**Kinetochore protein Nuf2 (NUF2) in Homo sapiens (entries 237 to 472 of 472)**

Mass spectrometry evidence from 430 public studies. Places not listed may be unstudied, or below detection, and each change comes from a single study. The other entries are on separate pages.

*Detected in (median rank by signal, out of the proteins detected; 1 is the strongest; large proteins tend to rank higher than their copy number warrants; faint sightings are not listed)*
- QBI-293 cells; no. 4400 of 7000 (1 study)
- cholangiocytes; no. 4600 of 7500 (1 study)
- CD4+ T cells; no. 4700 of 7700 (2 studies, 4100 to 5300)
- A-498 cells; no. 4600 of 7400 (1 study)
- iPSC-derived cardiac cells; no. 4400 of 6800 (1 study)
- colon cancer cells; no. 4200 of 6100 (1 study)
- LS180 cells; no. 5600 of 11000 (1 study)
- KM12SM cells; no. 4400 of 6700 (1 study)
- PC-3 cells; no. 4700 of 7500 (4 studies, 2700 to 5800)
- HT-29 cells; no. 4900 of 8300 (4 studies, 2100 to 5500)
- MCF7 and T47D cells; no. 4700 of 7400 (1 study)
- cancer-associated fibroblasts; no. 4300 of 6400 (1 study)
- prostate cancer cells; no. 5400 of 9600 (1 study)
- Huh7 cells; no. 5000 of 8200 (5 studies, 4100 to 6100)
- D283 Med cells; no. 5400 of 9600 (1 study)
- HFFF2 cells; no. 4500 of 6700 (1 study)
- LS1034 cells; no. 4900 of 7900 (1 study)
- iPSC-derived midbrain progenitor cells; no. 4500 of 6700 (1 study)
- MelJuSo cells; no. 4500 of 6700 (1 study)
- MV4-11 cells; no. 4800 of 7400 (3 studies, 4600 to 5100)
- NCI-H660 cells; no. 5500 of 9500 (1 study)
- liver sinusoidal endothelial cells; no. 4600 of 6800 (1 study)
- MCF10A cells; no. 5200 of 8400 (2 studies, 4500 to 5900)
- A549 cells (Homo sapiens with Influenza A virus); no. 5300 of 8800 (2 studies, 5200 to 5400)
- ovarian tumor; no. 5400 of 8900 (1 study)
- HepG2 cells; no. 5100 of 7900 (4 studies, 3300 to 6600)
- HMy2.C1R cells; no. 5200 of 7700 (1 study)
- MEG-01 cells; no. 5000 of 7400 (1 study)
- PSN1 cells; no. 5600 of 8900 (1 study)
- kidney tubular epithelial cells; no. 5700 of 9200 (1 study)
- brain endothelial cells; no. 5600 of 8500 (1 study)
- Merkel cell carcinoma xenograft tumor (Homo sapiens with Mus musculus); no. 7400 of 11000 (1 study)

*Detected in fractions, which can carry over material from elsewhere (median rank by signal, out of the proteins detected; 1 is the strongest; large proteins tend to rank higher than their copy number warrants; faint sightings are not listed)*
- K562 cells, NP-40-soluble fraction; no. 1100 of 5400 (1 study)
- SHEP21N cells, membranes; no. 900 of 3200 (1 study)
- fibroblasts, organelles; no. 1600 of 6700 (1 study)
- fibroblasts, organelles (Homo sapiens with Murine respirovirus); no. 1700 of 6700 (1 study)
- HEK293T cells, microsomes; no. 1500 of 5600 (1 study)
- fibroblasts, cytosol; no. 1600 of 6100 (1 study)
- fibroblasts, cytosol (Homo sapiens with Murine respirovirus); no. 1700 of 5900 (1 study)

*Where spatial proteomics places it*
- nucleus; U2OS cells, Flp-In 293 cells, CFBE41o- cells

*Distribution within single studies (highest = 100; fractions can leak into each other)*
- SUM149PT cells 100, BT-20 cells 88, HCC38 cells 86, HCC1143 cells 84, down to HCC1419 cells 40
- HCC1937 cells 100, BT-549 cells 83, HCC1599 cells 77, MDA-MB-231 cells 71, down to SUM185PE cells 34
- induced pluripotent stem cells 100, HT-29 cells 96, RKO cells 50
- UT-7 cells 100, OCI-AML5 cells 93, THP-1 cells 92, HEL92.1.7 cells 87, down to ME-1 cells 21
- stromal vascular fraction 100, adipocytes 26
- U2OS cells 100, RPE1 cells 81, HEK293T cells 46, HCT116 cells 38
- HLF cells 100, SNU-387 cells 99, PH5CH hepatocytes 77, HLE cells 72, down to HepG2 cells 6
- LPS141 cells 100, BLM cells 89, A431 cells 75, NCI-H1975 cells 74, down to MCF7 cells 19
- HPAC cells 100, Panc 10.05 cells 57, MIA PaCa-2 cells 44, SW1990 cells 30, down to AsPC-1 cells 25
- U2OS cells 100, HEK293 cells 55, GAMG cells 48, Jurkat cells 27, down to HepG2 cells 2
- PH5CM-LTb1 cells 100, PH5CH-LTm cells 79, HLF cells 72, SNU-387 cells 71, down to HepG2 cells 4
- NBL-S cells 100, SH-SY5Y cells 83, NLF cells 43
- K562 cells 100, NOMO-1 cells 60, MOLM-16 cells 49
- fractions of HEK293T cells: microsomes 100, whole 96, SEC61b-positive ER membrane vesicles 58
- fractions of MDA-MB-231 cells: blebbisomes 100, motile vesicles 82, small extracellular vesicles 53, large extracellular vesicles 33

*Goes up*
- 22Rv1 prostate cancer cells vs benign RWPE-1 cells, both in MEM [human 22Rv1 prostate cancer cells vs human RWPE-1 benign prostate epithelial cells]: 2.5-fold (n=3)
- dBET6-resistant vs parental [human A1847 ovarian cancer cells]: 1.6-fold (n=4)
- EBV infection (4 days) vs uninfected [primary B cells isolated from human peripheral blood and cultured]: 18-fold (n=3)
- EBV infection (7 days) vs uninfected [primary B cells isolated from human peripheral blood and cultured]: 19-fold (n=3)
- EBV infection (14 days) vs uninfected [primary B cells isolated from human peripheral blood and cultured]: 17-fold (n=3)
- EBV infection (28 days) vs uninfected [primary B cells isolated from human peripheral blood and cultured]: 19-fold (n=3)
- BT-549 triple-negative breast cancer cells vs non-tumorigenic MCF-10A cells [human BT-549 breast cancer cells vs human MCF-10A breast epithelial cells]: 2.5-fold (n=9)
- doxycycline-induced EWSR1-FLI1 knockdown vs untreated [human CHLA-10 Ewing sarcoma cells with doxycycline-inducible EWSR1-FLI1 shRNA]: 2.2-fold (n=3)
- BRG1 knockout after 8 months vs early time point [human HCT116 colorectal cancer cells]: 1.6-fold (n=2)
- heat shock vs control [crude chromatin fraction of human HEK293 cells]: 2.1-fold (n=3)
- heat shock followed by recovery vs control [crude chromatin fraction of human HEK293 cells]: 1.5-fold (n=3)
- COX6B1 knockout vs wild type [human HEK293 cells]: 1.5-fold (n=3)
- MLN4924 (2 µM, 24 h) vs DMSO [human HEK293T cells]: 1.5-fold (n=3)
- MG132 vs DMSO in complete medium [human HEK293T cells]: 2-fold (n=4)
- MLN4924 vs DMSO in complete medium [human HEK293T cells]: 2.2-fold (n=4)
- day 11 vs day 7 of culture [human hematopoietic stem cells cultured ex vivo]: 29-fold (n=4)
- HCMV infection (72 h) vs mock, in wild-type cells [human HFF-1 foreskin fibroblasts]: 1.5-fold (n=4)
- 10 h (G2) vs 0 h after release from palbociclib arrest [human hTERT-RPE-1 cells synchronised with palbociclib]: 1.6-fold (n=2)
- 15 h (M/early G1) vs 0 h after release from palbociclib arrest [human hTERT-RPE-1 cells synchronised with palbociclib]: 2.1-fold (n=2)
- differentiation time point 10 vs time point 1 [human iPSC-derived NGN2-induced glutamatergic neurons]: 2.9-fold (n=2)
- iPSC 201B7 vs parental dermal fibroblasts [human induced pluripotent stem cells 201B7 vs human dermal fibroblasts HDF1388 in culture]: 5.3-fold (n=3)
- JC polyomavirus infection (day 28) vs mock infection [small extracellular vesicles from the supernatant of human iPSC-derived astrocytes]: quantified only in JCPyV D28 (n=4)
- basal-out suspension culture vs Matrigel culture, both in differentiation medium for 6 days [human jejunal enteroids derived from adult stem cells]: 4.5-fold (n=4)
- apical-out suspension culture vs Matrigel culture, both in differentiation medium for 6 days [human jejunal enteroids derived from adult stem cells]: 7.6-fold (n=4)
- pitavastatin plus GGPP vs pitavastatin alone, in BRAF-inhibitor resistant cells [human K029A melanoma cells]: 1.6-fold (n=3)
- LNCaP prostate cancer cells vs benign RWPE-1 cells, both in MEM [human LNCaP prostate cancer cells vs human RWPE-1 benign prostate epithelial cells]: 1.6-fold (n=3)
- squamous cell carcinoma vs adenocarcinoma [early-stage non-small cell lung cancer tumours]: 1.5-fold (n=32)
- large cell carcinoma vs adenocarcinoma [early-stage non-small cell lung cancer tumours]: 1.5-fold (n=22)
- large cell neuroendocrine carcinoma vs adenocarcinoma [early-stage non-small cell lung cancer tumours]: 2.5-fold (n=10)
- MDA-MB-231 triple-negative breast cancer cells vs non-tumorigenic MCF-10A cells [human MDA-MB-231 breast cancer cells vs human MCF-10A breast epithelial cells]: 2.9-fold (n=9)
- wheldone (1 µM, 24 h) vs DMSO [human OV231 ovarian cancer cells]: 1.7-fold (n=3)
- PC3 prostate cancer cells vs benign RWPE-1 cells, both in MEM [human PC3 prostate cancer cells vs human RWPE-1 benign prostate epithelial cells]: 2-fold (n=3)
- signet ring carcinoma cells vs non-cancerous epithelial cells [laser-microdissected cells from formalin-fixed prostate tissue of a patient with signet ring cell carcinoma]: quantified only in signet ring cells (n=3)
- STAU1 knockdown vs control [human RD embryonal rhabdomyosarcoma cells]: 2.4-fold (n=3)
- 48 h after enzymatic dissociation vs undissociated monolayer [human induced pluripotent stem cell-derived retinal pigment epithelium monolayers]: 1.9-fold (n=3)
- KSFM vs MEM culture medium in RWPE-1 cells [human RWPE-1 benign prostate epithelial cells]: 1.5-fold (n=3)
- CPSF6 knockdown vs non-silencing control, both at 32 °C [human U-2 OS osteosarcoma cells]: 1.6-fold (n=4)
- 32 °C vs 37 °C in CPSF6 knockdown cells [human U-2 OS osteosarcoma cells]: 1.6-fold (n=4)

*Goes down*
- 6 Gy irradiation (48 h) vs untreated, in PBRM1 knockout cells [human 1BR3-hTERT immortalized fibroblasts]: 2.2-fold (n=2)
- vemurafenib (24 h) vs untreated [human A375 melanoma cells]: 2.1-fold (n=3)
- riboflavin-deficient vs 1 µM riboflavin medium, 144 h [human A375 melanoma cells]: 3.1-fold (n=5)
- CR-1-31-B (10 nM, 36 h) vs DMSO [human A375 melanoma cells]: 1.7-fold (n=4)
- CR-1-31-B (10 nM, 36 h) vs DMSO [BRAF-inhibitor-resistant human A375R melanoma cells selected with PLX4032]: 2-fold (n=4)
- gefitinib (48 h) vs untreated, both with control siRNA [human A431 epidermoid carcinoma cells]: 1.3-fold (n=3)
- bleomycin (60 ug/mL, 72 h) vs DMSO control [human A549 lung adenocarcinoma cells]: quantified only in DMSO control (n=5)
- dexamethasone (1 µM, 48 h) vs untreated [human A549 lung adenocarcinoma cells]: 4.1-fold (n=4)
- influenza A virus infection (18 h) vs mock [human A549 cells]: 1.5-fold (n=3)
- tubercidin vs DMSO, SARS-CoV-2 infected [human A549-ACE2 cells]: quantified only in SARS-CoV-2 DMSO (n=4)
- SARS-CoV-2 infection (24 h) vs uninfected [human A549-ACE2 cells]: 1.4-fold (n=2)
- LPS (24 h) vs untreated [differentiated polarized monolayers of human ARPE-19 cells]: 1.8-fold (n=3)
- 20 µM E2 vs untreated [human BT474 breast cancer cells]: 2.1-fold (n=4)
- differentiated cells vs stem cells [differentiated epithelial cells of human colon organoids grown in vitro vs stem cells of human colon organoids grown in vitro]: 1.6-fold (n=3)
- cortical organoids (IDMA medium) vs undifferentiated iPSCs [10-week cortical organoids differentiated from human induced pluripotent stem cells vs human induced pluripotent stem cells (UCLiOO017-A-1 line)]: quantified only in iPSC (n=3)
- FBL knockdown vs scrambled control, 96 h [cultured human cells]: 1.9-fold (n=3)
- embryoid body differentiation vs undifferentiated stem cells [embryoid bodies differentiated from human HS980 embryonic stem cells vs human HS980 embryonic stem cells]: 1.5-fold (n=3)
- 5 µM FRB44 vs untreated [patient-derived GNS166 glioma stem cells cultured as adherent neural stem cell cultures]: 3-fold (n=4)
- YRDC knockdown vs control knockdown, both in high threonine medium [human GSC456 glioblastoma stem cells]: 1.6-fold (n=4)
- NUP58 hypomorphic mutant clones vs empty vector control, both early passage [human HAP1 cells]: 1.3-fold (n=3)
- gefitinib-resistant HCC827/GR vs parental HCC827 [human HCC827 lung adenocarcinoma cells]: 2.3-fold (n=3)
- TGFB1 (10 ng/mL, 48 h) vs untreated [human HCCLM3 hepatocellular carcinoma cells]: 1.5-fold (n=3)
- auxin-induced UPF1 depletion (24 h) vs DMSO [human HCT116 cells with auxin-inducible degron-tagged UPF1]: 1.6-fold (n=4)
- BI03058451 (1 µM, 24 h) vs DMSO [human HEK293 cells]: 1.6-fold (n=3)
- cycloheximide (100 µg/ml, 24 h) vs DMSO [human HEK293 cells]: 1.5-fold (n=3)
- CC-885 (1 µM, 24 h) vs DMSO [human HEK293 cells]: 1.6-fold (n=3)
- hypoxia (1% O2, 1 week) vs normoxia (21% O2) [human HEK293 wild-type cells]: 1.8-fold (n=3)
- acetaminophen vs DMSO vehicle [human HepG2 hepatoma cells]: 1.5-fold (n=3)
- diclofenac vs DMSO vehicle [human HepG2 hepatoma cells]: 1.5-fold (n=3)
- narciclasine (24 h) vs DMSO [human HMC3 microglial cells]: 2.6-fold (n=3)
- CD44 siRNA knockdown vs control [human Hs578T breast cancer cells]: 1.6-fold (n=3)
- RSL3 vs vehicle (DMSO) [human HT-1080 fibrosarcoma cells]: 1.4-fold (n=3)
- PHD2 and GSTP1 double knockout vs control [human HT29 colorectal cancer cells]: 3.1-fold (n=3)
- ionizing radiation-induced senescence vs proliferating cells [human hTERT RPE-1 retinal pigment epithelial cells]: 16-fold (n=4)
- 10 µM DUBTAC A1 (48 h) vs DMSO [human Huh7 cells]: 2.1-fold (n=3)
- replicative senescent vs proliferative [NP-40-insoluble fraction of human IMR90 lung fibroblasts]: 2.1-fold (n=4)
- replicative senescent vs proliferative, both ATP-supplemented [NP-40-insoluble fraction of human IMR90 lung fibroblasts]: 2.3-fold (n=4)
- replicative senescent vs proliferative [NP-40-soluble fraction of human IMR90 lung fibroblasts]: 1.8-fold (n=4)
- replicative senescent vs proliferative, both ATP-supplemented [NP-40-soluble fraction of human IMR90 lung fibroblasts]: 2.8-fold (n=4)
- replicative senescent vs proliferative [total lysate of human IMR90 lung fibroblasts]: 2.2-fold (n=4)
- Inflachromene (5 days) vs untreated [proliferative early-passage human IMR90 lung fibroblasts]: quantified only in untreated (n=3)
- serum starvation (0.01% FBS, 1 day) vs complete medium [proliferative early-passage human IMR90 lung fibroblasts]: 7.8-fold (n=3)
- hydrogen peroxide (2 h, lysed 24 h later) vs untreated [proliferative early-passage human IMR90 lung fibroblasts]: 2.6-fold (n=3)
- replicative senescence vs proliferative cells [human IMR90 lung fibroblasts]: 1.9-fold (n=4)
- induced hepatocytes vs iPSCs, both control [induced hepatocytes differentiated from human iPSCs in culture vs human induced pluripotent stem cells]: quantified only in iPSC control (n=5)
- Ngn2-induced neurons (18 days) vs hiPSCs [human hiPSC-derived Ngn2-induced neurons vs human hiPSCs]: 5.5-fold (n=2)
- day 4 vs day 0 of neuronal differentiation [H9 human embryonic stem cells differentiating into induced neurons by NGN2 induction]: 1.5-fold (n=2)
- day 6 vs day 0 of neuronal differentiation [H9 human embryonic stem cells differentiating into induced neurons by NGN2 induction]: 1.4-fold (n=2)
- day 8 vs day 0 of neuronal differentiation [H9 human embryonic stem cells differentiating into induced neurons by NGN2 induction]: 1.6-fold (n=2)
- day 12 vs day 0 of neuronal differentiation [H9 human embryonic stem cells differentiating into induced neurons by NGN2 induction]: 1.9-fold (n=2)
- day 7 of neuronal induction vs undifferentiated iPSCs [human iPSC-derived cells carrying doxycycline-inducible NGN2, cultured feeder-free]: 28-fold (n=3)
- day 14 of neuronal induction vs undifferentiated iPSCs [human iPSC-derived cells carrying doxycycline-inducible NGN2, cultured feeder-free]: 4.2-fold (n=3)
- day 60 vs day 5 of maturation, cTnC D65A mutant [human iPSC-derived cardiomyocytes]: 11-fold (n=3)
- day 17 of differentiation vs day 0 [human induced pluripotent stem cells differentiated into keratinocytes in culture]: 2.9-fold (n=5)
- day 10 of neuronal differentiation vs undifferentiated iPSCs [human KOLF2.1J iPSCs differentiated into neurons in culture]: 1.7-fold (n=5)
- day 14 of neuronal differentiation vs undifferentiated iPSCs [human KOLF2.1J iPSCs differentiated into neurons in culture]: 1.6-fold (n=5)
- day 5 vs day 0 of doxycycline-induced NGN3 differentiation [human NGN3-inducible iPSC-derived neurons (NGN3m line) differentiated in culture]: 3-fold (n=3)
- day 5 vs day 3 of doxycycline-induced NGN3 differentiation [human NGN3-inducible iPSC-derived neurons (NGN3m line) differentiated in culture]: 3.4-fold (n=3)
- day 4 of differentiation vs day 0 iPSCs [human Ff-I01 iPSCs differentiated into hepatocyte-like cells in 2D culture]: 2.7-fold (n=2)
- day 7 of differentiation vs day 0 iPSCs [human Ff-I01 iPSCs differentiated into hepatocyte-like cells in 2D culture]: 3.8-fold (n=3)
- day 9 of differentiation vs day 0 iPSCs [human Ff-I01 iPSCs differentiated into hepatocyte-like cells in 2D culture]: 2.8-fold (n=3)
- day 11 of differentiation vs day 0 iPSCs [human Ff-I01 iPSCs differentiated into hepatocyte-like cells in 2D culture]: 3.9-fold (n=3); this study has 3 more such comparisons
- CTL019 CAR-T cells (3 days) vs no CAR-T cells, non-targeting control [human JeKo-1 mantle cell lymphoma cells with CRISPR activation]: 2.2-fold (n=3)
- pitavastatin (24 h) vs DMSO, in BRAF-inhibitor resistant cells [human K029A melanoma cells]: 1.6-fold (n=3)
- PMA vs untreated, in SNORD91A-inactivated cells [human K562 cells with SNORD91A gene inactivated]: quantified only in SNORD91A KO untreated (n=4)
- heat shock (2 h recovery) vs mock shock [NP-40-soluble proteins of human K562 cells]: 1.3-fold (n=3)
- TGF-β for 48 h (samples labelled tgfb_1ug) vs untreated [primary human kidney proximal tubular epithelial cells (hTECs) expanded in culture]: 1.3-fold (n=3)
- TGF-β for 48 h (samples labelled tgfb_2ug) vs untreated [primary human kidney proximal tubular epithelial cells (hTECs) expanded in culture]: 1.3-fold (n=3)
- differentiation day 1 (24 h) vs proliferating myoblasts (day -1) [immortalized human KM155C25 skeletal muscle satellite cells]: 1.5-fold (n=3)
- differentiation day 2 (48 h) vs proliferating myoblasts (day -1) [immortalized human KM155C25 skeletal muscle satellite cells]: 2.7-fold (n=3)
- differentiation day 3 (72 h) vs proliferating myoblasts (day -1) [immortalized human KM155C25 skeletal muscle satellite cells]: 3.6-fold (n=3)
- differentiation day 4 (96 h) vs proliferating myoblasts (day -1) [immortalized human KM155C25 skeletal muscle satellite cells]: 3.9-fold (n=3)
- 10 nM R1881 vs ethanol vehicle [human LNCaP cells grown in charcoal-stripped serum medium]: quantified only in vehicle (n=3)
- compound T (48 h) vs DMSO [human LNCaP cells]: 2.2-fold (n=3)
- tamoxifen-resistant (TAMR) vs parental, both serum-starved and unstimulated [human MCF7 breast cancer cells]: 2.2-fold (n=3)
- IFNγ (250 U/ml, 48 h) vs untreated [human MD55A3 melanoma cells]: 4.6-fold (n=2)
- CD44 siRNA knockdown vs control [human MDA-MB-231 breast cancer cells]: 1.3-fold (n=3)
- palbociclib (7 days) vs DMSO, in serum-containing medium [human MDA-MB-231 breast cancer cells]: 2.9-fold (n=2)
- palbociclib (7 days) vs DMSO, serum-free medium for the last 24 h [human MDA-MB-231 breast cancer cells]: 2.8-fold (n=3)
- WEHI-092 (10 µM, 24 h) vs DMSO [human MDA-MB-231 breast cancer cells]: 1.7-fold (n=5)
- WEHI-092 (24 h) vs DMSO [human MDA-MB-231 breast cancer cells]: 1.7-fold (n=5)
- doxycycline-induced CTTN knockdown vs uninduced [Mel-167 circulating melanoma tumor cell line with doxycycline-inducible CTTN shRNA]: 3.5-fold (n=3)
- JPH203 vs untreated [human MIA PaCa-2 pancreatic cancer cells]: 1.8-fold (n=3)
- FT709 (10 µM, 24 h) vs DMSO [human MiaPaCa-2 pancreatic cancer cells]: 1.5-fold (n=6)
- palbociclib (24 h) vs DMSO [human MM.1S multiple myeloma cells]: 1.9-fold (n=2)
- YKL-06-102 (24 h) vs DMSO [human MM.1S multiple myeloma cells]: 1.7-fold (n=2)
- E14 (1 µM, 18 h) vs DMSO [human MM.1S multiple myeloma cells]: 1.9-fold (n=4)
- 100 nM crenolanib vs DMSO control [human MOLM-14 acute myeloid leukemia cells]: 1.4-fold (n=3)
- crenolanib plus HPI-1 combination vs DMSO control [human MOLM-14 acute myeloid leukemia cells]: 1.5-fold (n=3)
- IFN-γ (48 h) vs no IFN-γ, both with PTP4A1 siRNA [human NCI-H1944 lung adenocarcinoma cells]: 1.6-fold (n=3)
- doxycycline-induced CDS2 knockout vs DMSO vehicle [human OMM2.5 uveal melanoma cells expressing Cas9 with a doxycycline-inducible CDS2 sgRNA]: 3.1-fold (n=3)
- BCL2 inhibitor (72 h) vs DMSO [human high-grade serous ovarian cancer cells]: 1.8-fold (n=3)
- MEK inhibitor (72 h) vs DMSO [human high-grade serous ovarian cancer cells]: 1.9-fold (n=3)
- RMC-7977 (24 h) vs DMSO [human PANC-1 pancreatic cancer cells]: 1.6-fold (n=3)
- RMC-7977 (168 h) vs DMSO [human PANC-1 pancreatic cancer cells]: 1.9-fold (n=3)
- sotorasib (5 days) vs DMSO [human pancreatic ductal adenocarcinoma cells]: 1.5-fold (n=3)
- day 59 duct-like organoids vs day 13 pancreatic progenitors [pancreatic cells differentiated in vitro from human embryonic stem cell line HUES8]: 2.9-fold (n=3)
- 5 uM brequinar (24 h) vs DMSO [human PaTu-8902 pancreatic cancer cells]: 1.4-fold (n=3)
- 500 nM brequinar (7 days) vs DMSO [human PaTu-8902 pancreatic cancer cells]: 1.6-fold (n=3)
- 5 uM brequinar (7 days) vs DMSO [human PaTu-8902 pancreatic cancer cells]: 1.8-fold (n=3)
- 5 uM brequinar (24 h) vs DMSO [human PaTu-8988T pancreatic cancer cells]: 1.5-fold (n=3)
- compound T (48 h) vs DMSO [human PC3 cells]: 2.3-fold (n=3)
- β-boswellic acid (50 µM, 48 h) vs untreated [human PC-3 prostate cancer cells]: 2.4-fold (n=3)
- day 3 vs day 0 of neuronal induction, 2D culture [human ReNcell neural stem cells differentiated into neurons]: 5.5-fold (n=2)
- day 8 vs day 0 of neuronal induction, 2D culture [human ReNcell neural stem cells differentiated into neurons]: 10-fold (n=2)
- day 18 vs day 0 of neuronal induction, 2D culture [human ReNcell neural stem cells differentiated into neurons]: 3.1-fold (n=2)
- day 3 vs day 0 of neuronal induction, 3D culture [human ReNcell neural stem cells differentiated into neurons]: 2.5-fold (n=2); this study has 2 more such comparisons
- retinoic acid then retinoic acid plus TPA in 10% FBS for 6 days vs undifferentiated [human SH-SY5Y neuroblastoma cells]: 1.9-fold (n=3)
- differentiation for 10 days vs undifferentiated, wild type [human SH-SY5Y neuroblastoma cells]: 56-fold (n=3)
- FB23-2 (8 µM, 24 h) vs DMSO [patient-derived SU-DIPGXIII diffuse midline glioma cells]: quantified only in DMSO control (n=3)
- hypoxia vs normoxia, both at pH 6.4 [human SW1222 colorectal cancer cells]: 2.3-fold (n=3)
- acidic pH 6.4 vs pH 7.4, both in hypoxia [human SW1222 colorectal cancer cells]: 2.1-fold (n=3)
- SW620 vs SW480 cells [human SW620 colorectal adenocarcinoma cells vs human SW480 colorectal adenocarcinoma cells]: 1.5-fold (n=3)
- day 90 vs day 60 [intact dorsal forebrain-enriched telencephalic organoids grown from human H9 embryonic stem cells]: 1.4-fold (n=3)
- Semliki Forest virus infection vs mock [human THP-1 cells]: 5.8-fold (n=4)
- Nutlin-3a (24 h) vs DMSO, in parental cells [human U2OS osteosarcoma cells]: 2-fold (n=10)
- Nutlin-3a (24 h) vs DMSO, in RFX7 knock-out cells [human U2OS osteosarcoma cells]: 2.4-fold (n=10)
- DON vs untreated [human U937 promonocytic cells]: 1.3-fold (n=3)
- DON plus prostratin vs untreated [human U937 promonocytic cells]: 1.4-fold (n=3)
- 1 nM R1881 for 28 h vs DMSO [human VCaP prostate cancer cells after 2 days in hormone-deprived medium]: 2-fold (n=3)
- 100 mM ethanol for 48 h vs untreated [human VL-17A cells (HepG2 derivative overexpressing alcohol dehydrogenase and CYP2E1)]: 3-fold (n=5)

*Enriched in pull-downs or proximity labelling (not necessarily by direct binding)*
- unmodified AMANZI A RNA pull-down vs sense control RNA pull-down [RNA pull-downs from nuclear extract of human cultured cells]: quantified only in AMANZI A unmodified (n=3)

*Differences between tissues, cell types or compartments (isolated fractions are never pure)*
- primary adipocytes vs stromal vascular fraction [Homo sapiens]: 3.8-fold lower (n=7)
- fibroblasts vs iPSCs [Homo sapiens]: 1.4-fold lower (n=3)
- foreskin fibroblasts vs H9 embryonic stem cells [Homo sapiens]: 1.3-fold lower (n=3)
- foreskin fibroblasts vs HS980 embryonic stem cells [Homo sapiens]: 1.5-fold lower (n=3)
- immortalized HCMEC/D3 cells vs primary HBMVEC [Homo sapiens]: 1.8-fold higher (n=3)
- HepG2 cells vs PH5CH hepatocytes [Homo sapiens]: 13-fold lower (n=3)
- MoVes vs small EVs [extracellular vesicles from human MDA-MB-231 breast cancer cells]: 1.5-fold higher (n=3)
- hSYN1::dTomato+ neurons vs SOX2::EGFP+ progenitors at day 40 [Homo sapiens]: 3.4-fold lower (n=3)
- hSYN1::dTomato+ neurons vs SOX2::EGFP+ progenitors at day 90 [Homo sapiens]: 3.1-fold lower (n=3)
- hSYN1::dTomato+ neurons vs SOX2::EGFP+ progenitors at day 120 [Homo sapiens]: 3.2-fold lower (n=3)
- RKO cells vs iPSCs [Homo sapiens]: 2-fold lower (n=3)

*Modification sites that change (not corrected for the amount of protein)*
- S171 phosphorylation (Q9BZD4): USP7 inhibitor (2 h) vs untreated [human retinal pigment epithelial cells]: 1.7-fold higher (n=3)
- S171 phosphorylation (Q9BZD4): USP7 inhibitor (4 h) vs untreated [human retinal pigment epithelial cells]: 2.8-fold higher (n=2)
- S171 phosphorylation (Q9BZD4): okadaic acid vs untreated [human retinal pigment epithelial cells]: 2.4-fold higher (n=3)
- S171 phosphorylation (Q9BZD4): DYRK1A(WT)-SFB overexpression vs parental [human RPE-1 retinal pigment epithelial cells]: 5-fold lower (n=4)
- S171 phosphorylation (Q9BZD4): kinase-dead DYRK1A(K188R)-SFB vs wild-type DYRK1A-SFB overexpression [human RPE-1 retinal pigment epithelial cells]: 5.1-fold higher (n=4)
- S247 phosphorylation (Q9BZD4): calcium ionophore-derived EVs (30 min) vs PBS [human HMEC-1 microvascular endothelial cells]: 2.1-fold lower (n=3)
- S247 phosphorylation (Q9BZD4): okadaic acid vs untreated [human retinal pigment epithelial cells]: 1.6-fold lower (n=3)
- S247 phosphorylation (Q9BZD4): DYRK1A(WT)-SFB overexpression vs parental [human RPE-1 retinal pigment epithelial cells]: 3.2-fold lower (n=4)
- S247 phosphorylation (Q9BZD4): kinase-dead DYRK1A(K188R)-SFB vs wild-type DYRK1A-SFB overexpression [human RPE-1 retinal pigment epithelial cells]: 4.5-fold higher (n=4)
- S247 phosphorylation (Q9BZD4): MRTX1257 (72 h) vs DMSO [human SW837 colorectal cancer cells]: 1.9-fold lower (n=4)